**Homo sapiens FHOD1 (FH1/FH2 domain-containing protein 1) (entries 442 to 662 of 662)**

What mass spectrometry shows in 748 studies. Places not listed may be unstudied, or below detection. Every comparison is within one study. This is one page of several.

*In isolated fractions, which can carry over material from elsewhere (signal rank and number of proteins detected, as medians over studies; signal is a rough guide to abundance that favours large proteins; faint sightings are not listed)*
- HUVEC, extracellular matrix deposit | no. 370 of 1700 (1 study)
- blood plasma, extracellular vesicles | no. 490 of 2700 (2 studies, 290 to 690)
- HEK293 cells, polysome fractions 11-20 | no. 520 of 2300 (1 study)
- fibroblasts, cytosol | no. 920 of 6100 (1 study)
- cerebral cortex, microvessels | no. 940 of 6100 (1 study)
- fibroblasts, cytosol (Homo sapiens with Murine respirovirus) | no. 950 of 5900 (1 study)
- foreskin fibroblasts, cytoplasm | no. 980 of 5900 (1 study)
- K562 cells, lysosomal insoluble fraction | no. 830 of 3600 (1 study)
- KG-1a cells, SMA-resistant membranes | no. 730 of 2700 (1 study)
- fibroblasts, organelles (Homo sapiens with Murine respirovirus) | no. 1700 of 6700 (1 study)
- fibroblasts, organelles | no. 1800 of 6700 (1 study)
- iPSC-derived cardiac fibroblast matrix, decellularized extracellular matrix | no. 1700 of 5700 (1 study)
- fibroblasts, nucleus | no. 1900 of 6600 (1 study)

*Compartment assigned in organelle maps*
- cytosol | NCI-H1568 cells, HEK293 cells
- 60S ribosome | U2OS cells
- actin cytoskeleton, cytosol | HEK293 cells
- plasma membrane (UniProt gives cytoplasm and cytoskeleton) | THP-1 cells

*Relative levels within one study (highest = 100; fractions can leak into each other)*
- autonomic ganglia cancer cell lines 100, biliary tract cancer cell lines 82, pleura cancer cell lines 81, central nervous system cancer cell lines 69, down to endometrium cancer cell lines 25
- HCC1954 cells 100, HCC70 cells 90, HCC1937 cells 63, LCC2 cells 60, down to HCC1569 cells 33
- BT-20 cells 100, SUM149PT cells 58, T47D cells 56, MDA-MB-157 cells 52, down to MCF7 cells 33
- MDA-MB-453 cells 100, MDA-MB-468 cells 33, SUM185PE cells 30, MDA-MB-231 cells 30, down to HCC1599 cells 19
- liver sinusoidal endothelial cells 100, hepatic stellate cells 22, Kupffer cells 6
- foreskin fibroblasts 100, induced pluripotent stem cells 85, embryoid bodies 40
- RKO cells 100, induced pluripotent stem cells 63, HT-29 cells 44
- HEL92.1.7 cells 100, KG-1a cells 86, SET-2 cells 70, Kasumi-1 cells 60, down to SIG-M5 cells 11
- A375 cells 100, SK-MEL-1 cells 77, RPMI-7951 cells 69, G-361 cells 53, down to SK-MEL-3 cells 40
- SEM cells 100, TALL-104 cells 99, CCRF-SB cells 97, KOPN-8 cells 96, down to ALL-SIL cells 26
- HUVEC 100, iPSC-derived endothelial cells 59, induced pluripotent stem cells 18
- SK-N-AS cells 100, HEK293T cells 41, CAL-33 cells 26, Jurkat cells 14
- RPE1 cells 100, U2OS cells 74, HEK293T cells 64, HCT116 cells 38
- HLF cells 100, SNU-387 cells 60, HLE cells 40, PH5CH hepatocytes 27, down to HuH-1 cells 1
- NCI-H2030 cells 100, K562 cells 55, NCI-H1975 cells 53, SK-MEL-2 cells 44, down to MCF7 cells 13
- Panc 10.05 cells 100, SW1990 cells 72, MIA PaCa-2 cells 51, PANC-1 cells 37, down to AsPC-1 cells 8
- K562 cells 100, MCF7 cells 74, GAMG cells 68, U2OS cells 66, down to Jurkat cells 20
- HLF cells 100, SNU-387 cells 59, HLE cells 40, PH5CM-LTb1 cells 31, down to HuH-1 cells 1
- CaOV3 cells 100, A2780 cells 84, ES-2 cells 76, JHOC-5 cells 74, down to IGROV1 cells 17
- fractions of HEK293T cells: SEC61b-positive ER membrane vesicles 100, whole 93, microsomes 44

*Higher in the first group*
- human 1BR3-hTERT immortalized fibroblasts; 6 Gy irradiation (48 h) vs untreated, in PBRM1 knockout cells: 1.5× (n=2)
- human A673 Ewing sarcoma cells with doxycycline-inducible EWSR1-FLI1 shRNA; doxycycline-induced EWSR1-FLI1 knockdown vs untreated: 3.4× (n=3)
- human ASC/TERT1 adipose-derived mesenchymal stem cells carrying an empty vector; osteogenic induction for 14 days vs growth medium (day 0), mock control cells: 1.7× (n=3)
- human ASC/TERT1 adipose-derived mesenchymal stem cells carrying a control shRNA vector; osteogenic induction for 14 days vs growth medium (day 0), control shRNA cells: 1.9× (n=3)
- primary B cells isolated from human peripheral blood and cultured; EBV infection (2 days) vs uninfected: 1.4× (n=3)
- primary B cells isolated from human peripheral blood and cultured; EBV infection (4 days) vs uninfected: 2.4× (n=3)
- primary B cells isolated from human peripheral blood and cultured; EBV infection (7 days) vs uninfected: 2.4× (n=3)
- primary B cells isolated from human peripheral blood and cultured; EBV infection (14 days) vs uninfected: 2.3× (n=3)
- primary B cells isolated from human peripheral blood and cultured; EBV infection (28 days) vs uninfected: 2.2× (n=3)
- human Calu-3 cells; SARS-CoV-2 infection (24 h) vs mock: 1.4× (n=3)
- human EW-3 Ewing sarcoma cells with doxycycline-inducible EWSR1-ERG shRNA; doxycycline-induced EWSR1-ERG knockdown vs untreated: 2.3× (n=3)
- human Huh7 hepatoma cells; MERS-CoV infection (24 h) vs mock: 1.3× (n=3)
- human iPSC-derived endothelial cells vs human induced pluripotent stem cells; iPSC-derived endothelial cells (day 21) vs undifferentiated iPSCs: 3.3× (n=3)
- human jejunal enteroids derived from adult stem cells; basal-out suspension culture vs Matrigel culture, both in differentiation medium for 6 days: 2.2× (n=4)
- human jejunal enteroids derived from adult stem cells; apical-out suspension culture vs Matrigel culture, both in differentiation medium for 6 days: 5.1× (n=4)
- human K029A melanoma cells; chronic BRAF-inhibitor resistant vs parental, both DMSO-treated: 2.3× (n=3)
- human K562 cells; 10-fold excess cysteine vs complete medium (24 h): 1.6× (n=4)
- liver tissue from patients with hepatocellular carcinoma; hepatocellular carcinoma tumor vs adjacent non-tumor tissue: 1.6× (n=124)
- human LNCaP prostate cancer cells vs human RWPE-1 benign prostate epithelial cells; LNCaP prostate cancer cells vs benign RWPE-1 cells, both in MEM: 2× (n=3)
- monocyte-derived myeloid cells from healthy human blood donors vs monocytes from healthy human blood donors; M2 macrophages vs monocytes: 3.1× (n=3)
- human MCF10A cells; TGF-β1 (10 days) vs untreated: 1.4× (n=2)
- human MCF-7 breast cancer cells; FGF2 (24 h) vs control: 3.7× (n=3)
- human MCF-7 breast cancer cells; FGF4 (24 h) vs control: 3.3× (n=3)
- human MDA-MB-231 triple-negative breast cancer cells; cisplatin-resistant vs cisplatin-sensitive: 1.6× (n=3)
- human MDA-MB-231 breast cancer cells; NEDD4 siRNA knockdown vs control siRNA: 1.3× (n=3)
- human MHH-ES-1 Ewing sarcoma cells with doxycycline-inducible EWSR1-FLI1 shRNA; doxycycline-induced EWSR1-FLI1 knockdown vs untreated: 4× (n=3)
- human MO3.13 oligodendroglial cell line; PMA vs untreated: 1.7× (n=3)
- in vitro polarized macrophages derived from blood monocytes of healthy donors; M1 polarization (LPS + IFN-gamma) vs M2 polarization (IL-4 + IL-13): 1.5× (n=3)
- human NCI-H1975 lung carcinoma cells; TGF-beta (24 h) vs unstimulated: 1.5× (n=3)
- human PC3 prostate cancer cells vs human RWPE-1 benign prostate epithelial cells; PC3 prostate cancer cells vs benign RWPE-1 cells, both in MEM: 3.6× (n=3)
- human POE Ewing sarcoma cells with doxycycline-inducible EWSR1-FLI1 shRNA; doxycycline-induced EWSR1-FLI1 knockdown vs untreated: 1.5× (n=3)
- human induced pluripotent stem cell-derived retinal pigment epithelium monolayers; 48 h after enzymatic dissociation vs undissociated monolayer: 1.6× (n=3)
- human RPE1 cells arrested in G1 with palbociclib; palbociclib alone (enlarged) vs palbociclib plus Torin1 for 6 days: 1.3× (n=3)
- human RPE1 cells arrested in G1 with palbociclib; enlarged cells vs contact-inhibited cells, both in palbociclib for 6 days: 1.4× (n=3)
- human SW620 colorectal adenocarcinoma cells vs human SW480 colorectal adenocarcinoma cells; SW620 vs SW480 cells: 1.6× (n=3)
- in vitro stimulated primary human T cells; chronic vs acute stimulation at day 6: 1.6× (n=3)
- human naive pluripotent stem cells differentiated in 2D culture toward trophectoderm; 2% DMSO vs N2B27 medium without DMSO: 1.6×
- human U1 promonocytic cells latently infected with HIV-1; prostratin vs untreated: 1.5× (n=3)
- chromatin fraction of human U2OS cells; H2O2 (20 min) vs untreated: 2.4× (n=4)
- culture supernatant of human U937 cells; IDN-6556 added to TNF plus Smac mimetic (3 h): quantified only in necroptosis 3h (n=4)
- human UM-Chor1 chordoma cells expressing Cas9; TBXT-inhibiting DARPin D4 vs control DARPin E3_5, both with IGFBP3 knockout: 1.5× (n=3)
- tissue-engineered human veins; reconditioning with whole blood vs decellularized: 1.4× (n=15)

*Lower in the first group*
- human A549-ACE2 cells; tubercidin vs DMSO, SARS-CoV-2 infected: 1.5× (n=4)
- primary human brain astrocytes cultured from healthy cortical tissue; HIV-1 and SARS-CoV-2 co-infection vs mock: 1.3× (n=3)
- high-abundance-protein-depleted serum from adult humans; COVID-19 patients vs healthy controls: 1.3× (n=7)
- 10-week cortical organoids differentiated from human induced pluripotent stem cells vs human induced pluripotent stem cells (UCLiOO017-A-1 line); cortical organoids (IDMA medium) vs undifferentiated iPSCs: quantified only in iPSC (n=3)
- embryoid bodies differentiated from human hi12 iPSCs vs human hi12 induced pluripotent stem cells; embryoid bodies vs iPSCs: 2.2× (n=3)
- human FreeStyle 293-F (HEK293) suspension cells; AAV5 triple transfection (72 h) vs mock transfection: 2.2× (n=3)
- human HEK293 cells; ATP5F1B knockout vs wild type: 1.5× (n=3)
- human HEK293T cells; chronic heat stress 39 °C for 1 day vs 37 °C, wild type: 1.7× (n=3)
- human HEK293T cells; cysteine-free medium vs complete medium (24 h): 2.1× (n=4)
- human HEK293T cells; MG132 vs DMSO in complete medium: 1.6× (n=4)
- human HFF-1 foreskin fibroblasts; HCMV infection (48 h) vs mock, in wild-type cells: 1.5× (n=4)
- human HFF-1 foreskin fibroblasts; HCMV infection (72 h) vs mock, in wild-type cells: 2× (n=4)
- human HFF-1 foreskin fibroblasts; HCMV infection (48 h) vs mock, in ZAP knockout cells: 1.5× (n=4)
- human HL-60 acute myeloid leukemia cells; venetoclax-azacitidine resistant subline vs parental: 1.6× (n=4)
- human HMC3 microglial cells; narciclasine (24 h) vs DMSO: 1.6× (n=3)
- human hiPSC-derived Ngn2-induced neurons vs human hiPSCs; Ngn2-induced neurons (18 days) vs hiPSCs: 3.3× (n=2)
- H9 human embryonic stem cells differentiating into induced neurons by NGN2 induction; day 1 vs day 0 of neuronal differentiation: 1.7× (n=2)
- H9 human embryonic stem cells differentiating into induced neurons by NGN2 induction; day 2 vs day 0 of neuronal differentiation: 2.6× (n=2)
- H9 human embryonic stem cells differentiating into induced neurons by NGN2 induction; day 4 vs day 0 of neuronal differentiation: 4.1× (n=2)
- H9 human embryonic stem cells differentiating into induced neurons by NGN2 induction; day 6 vs day 0 of neuronal differentiation: 5× (n=2); this study has 3 more such comparisons
- human iPSC-derived cells carrying doxycycline-inducible NGN2, cultured feeder-free; day 7 of neuronal induction vs undifferentiated iPSCs: 9.4× (n=3)
- human iPSC-derived cells carrying doxycycline-inducible NGN2, cultured feeder-free; day 14 of neuronal induction vs undifferentiated iPSCs: 11× (n=3)
- human induced pluripotent stem cells 201B7 vs human dermal fibroblasts HDF1388 in culture; iPSC 201B7 vs parental dermal fibroblasts: 1.9× (n=3)
- human induced pluripotent stem cells differentiated into keratinocytes in culture; day 17 of differentiation vs day 0: 1.5× (n=5)
- human KOLF2.1J iPSCs differentiated into neurons in culture; day 3 of neuronal differentiation vs undifferentiated iPSCs: 4.7× (n=5)
- human KOLF2.1J iPSCs differentiated into neurons in culture; day 7 of neuronal differentiation vs undifferentiated iPSCs: 11× (n=5)
- human KOLF2.1J iPSCs differentiated into neurons in culture; day 10 of neuronal differentiation vs undifferentiated iPSCs: quantified only in day 0 (n=5)
- human KOLF2.1J iPSCs differentiated into neurons in culture; day 21 of neuronal differentiation vs undifferentiated iPSCs: quantified only in day 0 (n=5)
- human KOLF2.1J iPSCs differentiated into neurons in culture; day 28 of neuronal differentiation vs undifferentiated iPSCs: quantified only in day 0 (n=5)
- human NGN3-inducible iPSC-derived neurons (NGN3m line) differentiated in culture; day 5 vs day 0 of doxycycline-induced NGN3 differentiation: quantified only in Day 0 (n=3)
- human Ff-I01 iPSCs differentiated into hepatocyte-like cells in 2D culture; day 9 of differentiation vs day 0 iPSCs: 1.7× (n=3)
- human Ff-I01 iPSCs differentiated into hepatocyte-like cells in 2D culture; day 11 of differentiation vs day 0 iPSCs: 2.8× (n=3)
- human Ff-I01 iPSCs differentiated into hepatocyte-like cells in 2D culture; day 13 of differentiation vs day 0 iPSCs: 3.6× (n=3)
- human Ff-I01 iPSCs differentiated into hepatocyte-like cells in 2D culture; day 17 of differentiation vs day 0 iPSCs: 4.1× (n=2)
- human Ff-I01 iPSCs differentiated into hepatocyte-like cells in 2D culture; day 21 of differentiation vs day 0 iPSCs: 3× (n=3)
- lung tissue of non-small cell lung cancer patients; lung tumor vs normal tumor-adjacent tissue: 2.2× (n=25)
- early-stage non-small cell lung cancer tumours; squamous cell carcinoma vs adenocarcinoma: 1.4× (n=32)
- early-stage non-small cell lung cancer tumours; large cell neuroendocrine carcinoma vs adenocarcinoma: 1.4× (n=10)
- primary non-small cell lung tumours from patients; squamous cell carcinoma vs adenocarcinoma: 2.1× (n=24)
- human MCF7 breast cancer cells; tamoxifen-resistant (TAMR) vs parental, both serum-starved and unstimulated: 2.2× (n=3)
- human MCF7 breast cancer cells; tamoxifen-resistant (TAMR) cells with 4-hydroxytamoxifen vs parental cells in normal medium: 2× (n=3)
- human MOLM-14 acute myeloid leukemia cells; 100 nM crenolanib vs DMSO control: 1.3× (n=3)
- extracellular vesicles secreted by human MOLM-14 acute myeloid leukemia cells; 10 nM crenolanib plus 50 nM HPI-1 vs DMSO control: 1.3× (n=3)
- monocyte-derived myeloid cells from healthy human blood donors; CAF-induced MDSC vs immature dendritic cells: 6.4× (n=3)
- human PANC-1 pancreatic cancer cells; RMC-7977 (168 h) vs DMSO: 2.8× (n=3)
- human PaTu-8902 pancreatic cancer cells; 500 nM brequinar (7 days) vs DMSO: 1.4× (n=3)
- human PaTu-8902 pancreatic cancer cells; 5 uM brequinar (7 days) vs DMSO: 1.3× (n=3)
- human ReNcell neural stem cells differentiated into neurons; day 3 vs day 0 of neuronal induction, 2D culture: 1.7× (n=2)
- human ReNcell neural stem cells differentiated into neurons; day 8 vs day 0 of neuronal induction, 2D culture: 2.7× (n=2)
- human ReNcell neural stem cells differentiated into neurons; day 18 vs day 0 of neuronal induction, 2D culture: 2.3× (n=2)
- human ReNcell neural stem cells differentiated into neurons; day 3 vs day 0 of neuronal induction, 3D culture: 1.4× (n=2); this study has 2 more such comparisons
- in vitro differentiated human SGBS adipocytes; rosiglitazone vs DMSO (4 days): 1.9× (n=4)
- in vitro differentiated human SGBS adipocytes; 10 µM TBBPS vs DMSO (4 days): 1.9× (n=4)
- in vitro differentiated human SGBS adipocytes; 10 µM TCBPS vs DMSO (4 days): 1.7× (n=4)
- in vitro differentiated human SGBS adipocytes; rosiglitazone vs DMSO (8 days): 2.7× (n=3); this study has 4 more such comparisons
- human SH-SY5Y neuroblastoma cells; retinoic acid (7 days) vs vehicle: 4.4× (n=3)
- human SH-SY5Y neuroblastoma cells; differentiated vs undifferentiated, wild type: 3.4× (n=3)
- human SW1222 colorectal cancer cells; hypoxia vs normoxia, both at pH 6.4: 1.8× (n=3)
- human THP-1 cells; Semliki Forest virus infection vs mock: 1.7× (n=4)

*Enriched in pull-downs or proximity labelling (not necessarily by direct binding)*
- anti-HA pull-downs from human A549 cells expressing HA-tagged viral proteins; HA-SARS-CoV ORF9b pull-down vs control pull-down: 4.8× (n=4)
- pull-downs with NeutrAvidin beads from lysates of human bone marrow stromal cells; heparin pull-down vs biotin alone: quantified only in heparin (n=5)
- streptavidin pull-downs from human HEK293T cells transiently expressing BirA* fusion proteins; HDAC1-BirA* pull-down vs BirA*-NLS: 2.4× (n=3)
- streptavidin pull-downs from human HEK293T cells transiently expressing BirA* fusion proteins; BirA*-CoREST1 pull-down vs BirA*-NLS: 2.5× (n=3)
- streptavidin pull-downs of APEX2-labelled proteins from human HEK293T cells expressing APEX2 fusion constructs; wild-type ZFP36L1-APEX2 pull-down vs GFP-APEX2 control: 2.2× (n=3)
- anti-FLAG pull-downs from human HEK293T cells expressing dCas9 and a CXCR4-targeting gRNA; MCP-BEL1-VP16x2 pull-down vs unfused MCP pull-down: quantified only in BEL1-VP16x2 (n=4)
- anti-FLAG pull-downs from human HEK293T cells expressing dCas9 and a CXCR4-targeting gRNA; MCP-VP16x2-BEL1 pull-down vs unfused MCP pull-down: quantified only in VP16x2-BEL1 (n=4)
- anti-FLAG pull-downs from human HEK293T cells expressing dCas9 and a CXCR4-targeting gRNA; MCP-VIRF2-ICP4-11-MLLx3 pull-down vs unfused MCP pull-down: quantified only in VIRF2-ICP4-MLLx3 (n=4)
- immunoprecipitates from human induced pluripotent stem cells; anti-G9a pull-down vs control IgG pull-down: quantified only in G9a IP (n=3, technical repeats)
- streptavidin pull-downs of biotin-labelled proteins from MALT1-knockout Jurkat cells reconstituted with UltraID constructs; UltraID-MALT1 wild type vs UltraID-P2A-MALT1 control: quantified only in UltraID-MALT1 wt (n=3)
- streptavidin pull-downs of biotinylated proteins from human MRC-5/hTERT lung fibroblasts expressing TurboID fusions; IFNAR2-TurboID vs Lyn11-GFP-TurboID, both with IFN-α2 for 20 min: quantified only in IFNAR2 20 min (n=3)
- streptavidin pull-downs of biotinylated proteins from human MRC-5/hTERT lung fibroblasts expressing TurboID fusions; IFNAR2-TurboID vs Lyn11-GFP-TurboID, both with IFN-α2 for 60 min: quantified only in IFNAR2 60 min (n=3)
- anti-ARID1A co-immunoprecipitations from human UROtsa urothelial cells; ARID1A antibody pull-down vs IgG control: 3.5× (n=3)

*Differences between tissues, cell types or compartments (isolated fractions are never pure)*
- Homo sapiens; blood outgrowth endothelial cells vs umbilical vein endothelial cells, both untreated: 1.7× higher (n=3)
- Homo sapiens CD4+ T cells; nucleus vs cytosol, resting cells: 2.7× lower (n=3)
- Homo sapiens CD4+ T cells; membrane/organelle fraction vs cytosol, resting cells: 2.1× lower (n=3)
- Homo sapiens; foreskin fibroblasts vs H9 embryonic stem cells: 1.5× higher (n=3)
- Homo sapiens; foreskin fibroblasts vs HS980 embryonic stem cells: 1.7× higher (n=3)
- Homo sapiens; immortalized HCMEC/D3 cells vs primary HBMVEC: 1.5× lower (n=3)
- human HEK293T cells expressing cleavable epitope-tagged REEP5; microsomes vs cell lysate: 1.7× lower (n=3)
- human HEK293T cells expressing cleavable epitope-tagged SEC61b; microsomes vs cell lysate: 2.2× lower (n=3)
- Homo sapiens; hepatic stellate cells vs hepatocytes: quantified only in Stellate cells (n=3)
- Homo sapiens; HT-29 cells vs iPSCs: 1.4× lower (n=3)
- Homo sapiens; HUVECs vs iPSCs: 5.4× higher (n=3)
- Homo sapiens; KURAMOCHI vs CAOV3 cells: 3.4× lower (n=6)
- human neural stem cells; nucleus vs cytosol: 1.5× lower (n=4)
- Homo sapiens; RKO cells vs iPSCs: 1.6× higher (n=3)
- Homo sapiens skeletal muscle fibers; fast-twitch vs slow-twitch fibers, before training: 1.7× higher (n=5)
- Homo sapiens; visceral vs subcutaneous adipose tissue: 1.7× lower (n=32)

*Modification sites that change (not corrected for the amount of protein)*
- S357 phosphorylation (Q9Y613): human NCI-H358 lung cancer cells; MRTX1257 (24 h) vs DMSO: 1.9× lower (n=4)
- S358 phosphorylation (Q9Y613): human MIA PaCa-2 pancreatic cancer cells; MRTX1257 (24 h) vs DMSO: 1.4× lower (n=4)
- S358 phosphorylation (Q9Y613): human pluripotent stem cells differentiating into cerebral organoids; 8 days vs 0 min of differentiation: 1.6× lower (n=4)
- S367 phosphorylation (Q9Y613): human 59M ovarian cancer cells; CT45 siRNA vs control siRNA, untreated: 2.2× lower (n=4)
- S367 phosphorylation (Q9Y613): human 59M ovarian cancer cells; CT45 siRNA vs control siRNA, carboplatin: 1.8× lower (n=4)
- S367 phosphorylation (Q9Y613): human HCT116 cells; Salmonella infection (30 min) vs uninfected: 4× higher (n=3)
- S367 phosphorylation (Q9Y613): human HCT116 cells; Salmonella infection (2 h) vs uninfected: 2.1× higher (n=3)
- S367 phosphorylation (Q9Y613): human HCT116 cells; Salmonella infection for 2 h vs 30 min: 1.9× lower (n=3)
- S367 phosphorylation (Q9Y613): human OVCAR5 ovarian cancer cells; cisplatin for 24 h vs untreated, V5 control cells: 3.2× lower (n=4)
- S367 phosphorylation (Q9Y613): human retinal pigment epithelial cells; USP7 inhibitor (2 h) vs untreated: 1.4× lower (n=3)
- S367 phosphorylation (Q9Y613): human retinal pigment epithelial cells; USP7 inhibitor (4 h) vs untreated: 1.8× lower (n=2)
- S367 phosphorylation (Q9Y613): differentiated human SGBS adipocytes at day 12 vs human SGBS preadipocytes; differentiated adipocytes (solvent) vs preadipocytes: 3× higher (n=4)
- S367 phosphorylation (Q9Y613): human SW-480 colorectal adenocarcinoma cells; LB-100 (4 µM, 12 h) vs untreated: 1.6× lower (n=4)
- S367 phosphorylation (Q9Y613): human SW837 colorectal cancer cells; MRTX1257 (72 h) vs DMSO: 1.6× lower (n=4)
- S486 phosphorylation (Q9Y613): human BT-474 cells; 10% serum (10 min) vs untreated: 14× lower (n=4)
- S486 phosphorylation (Q9Y613): human cardiac myocytes (HCM) in culture; 10% serum (10 min) vs untreated: 300× lower (n=4)
- S486 phosphorylation (Q9Y613): human DLD-1 cells; 10% serum (10 min) vs untreated: 14× lower (n=4)
- S486 phosphorylation (Q9Y613): human HaCaT cells; 10% serum (10 min) vs untreated: 100× lower (n=4)
- S486 phosphorylation (Q9Y613): human ML-1 cells; 10% serum (10 min) vs untreated: 11× lower (n=4)
- S486 phosphorylation (Q9Y613): human RPE1 epithelial cells; DYRK1B-SFB overexpression (doxycycline, 36 h) vs DYRK1B control line: 3.4× lower (n=2)
- S498 phosphorylation (Q9Y613): human BT-474 cells; 10% serum (10 min) vs untreated: 2.6× higher (n=4)
- S498 phosphorylation (Q9Y613): human DLD-1 cells; 10% serum (10 min) vs untreated: 2.3× higher (n=4)
- S498 phosphorylation (Q9Y613): human NCI-H358 lung cancer cells; MRTX1257 (72 h) vs DMSO: 1.5× lower (n=4)
- S498 phosphorylation (Q9Y613): human HepG2 cells; 10% serum (10 min) vs untreated: 2× higher (n=4)
- S498 phosphorylation (Q9Y613): human ML-1 cells; 10% serum (10 min) vs untreated: 2.3× higher (n=4)
- S498 phosphorylation (Q9Y613): human skin-derived mast cells cultured from skin; SCF (8 min) vs untreated: 5× higher (n=3)
- S498 phosphorylation (Q9Y613): human WM239a melanoma cells stably expressing BRAF V600E; trametinib (1 µM, 2 h) vs DMSO: 3× lower (n=4)
- S510 phosphorylation (Q9Y613): washed blood platelets from healthy adult volunteers; CRP-XL (10 µg/ml, 5 min) vs resting: 3.9× higher (n=5)
- S510 phosphorylation (Q9Y613): human coronary artery endothelial cells in culture; VEGFA (15 min) vs untreated: quantified only in VEGFA 15 min (n=4)
- S510 phosphorylation (Q9Y613): human retinal pigment epithelial cells; USP7 inhibitor (2 h) vs untreated: 1.4× higher (n=3)
- S510 phosphorylation (Q9Y613): human retinal pigment epithelial cells; USP7 inhibitor (4 h) vs untreated: 2.2× higher (n=2)
- S510 phosphorylation (Q9Y613): human retinal pigment epithelial cells; okadaic acid vs untreated: 2.1× higher (n=3)
- S523 phosphorylation (Q9Y613): human BL-2 Burkitt lymphoma cells; 30 min anti-IgM stimulation vs unstimulated, both with DMSO solvent: 1.7× higher (n=2)
- S523 phosphorylation (Q9Y613): human BT-474 cells; 10% serum (10 min) vs untreated: 1.5× higher (n=4)
- S523 phosphorylation (Q9Y613): human DLD-1 cells; 10% serum (10 min) vs untreated: 1.9× higher (n=4)
- S523 phosphorylation (Q9Y613): human NCI-H358 lung cancer cells; MRTX1257 (24 h) vs DMSO: 2.3× lower (n=4)
- S523 phosphorylation (Q9Y613): human NCI-H358 lung cancer cells; MRTX1257 (72 h) vs DMSO: 2× lower (n=4)
- S523 phosphorylation (Q9Y613): human HaCaT cells; 10% serum (10 min) vs untreated: 1.6× higher (n=4)
- S523 phosphorylation (Q9Y613): human HMEC-1 microvascular endothelial cells; calcium ionophore-derived EVs (30 min) vs PBS: 1.6× higher (n=3)
- S523 phosphorylation (Q9Y613): human MDA-MB-231 breast cancer cells; 500 nM HSND80 (4 h) vs DMSO: 2.1× lower (n=4)
- S523 phosphorylation (Q9Y613): human retinal pigment epithelial cells; USP7 inhibitor (2 h) vs untreated: 1.6× higher (n=3)
- S523 phosphorylation (Q9Y613): human retinal pigment epithelial cells; USP7 inhibitor (4 h) vs untreated: 2× higher (n=2)
- S523 phosphorylation (Q9Y613): human skin-derived mast cells cultured from skin; SCF (8 min) vs untreated: 4.4× higher (n=3)
- S523 phosphorylation (Q9Y613): human skin-derived mast cells cultured from skin; SCF (30 min) vs untreated: 6× higher (n=3)
- S523 phosphorylation (Q9Y613): human skin-derived mast cells cultured from foreskin tissue; SCF (8 min) vs untreated: 4.4× higher (n=3)
- S523 phosphorylation (Q9Y613): human skin-derived mast cells cultured from foreskin tissue; SCF (30 min) vs untreated: 6× higher (n=3)
- S523 phosphorylation (Q9Y613): human pluripotent stem cells differentiating into cerebral organoids; 4 days vs 0 min of differentiation: 1.7× lower (n=4)
- S523 phosphorylation (Q9Y613): human pluripotent stem cells differentiating into cerebral organoids; 8 days vs 0 min of differentiation: 1.5× lower (n=4)
- S523 phosphorylation (Q9Y613): human SW837 colorectal cancer cells; MRTX1257 (24 h) vs DMSO: 1.4× lower (n=4)
- S523 phosphorylation (Q9Y613): human WM239a melanoma cells stably expressing BRAF V600E; trametinib (1 µM, 2 h) vs DMSO: 3.5× lower (n=4)
- S540 phosphorylation (Q9Y613): washed blood platelets from healthy adult volunteers; CRP-XL (10 µg/ml, 5 min) vs resting: 2.2× higher (n=5)
- S573 phosphorylation (Q9Y613): washed blood platelets from healthy adult volunteers; CRP-XL (10 µg/ml, 5 min) vs resting: 1.4× lower (n=5)
- S573 phosphorylation (Q9Y613): human OVCAR5 ovarian cancer cells; cisplatin for 24 h vs untreated, V5-CT45 cells: 3.4× lower (n=4)
- T495 phosphorylation (Q9Y613): human NCI-H358 lung cancer cells; MRTX1257 (24 h) vs DMSO: 1.4× lower (n=4)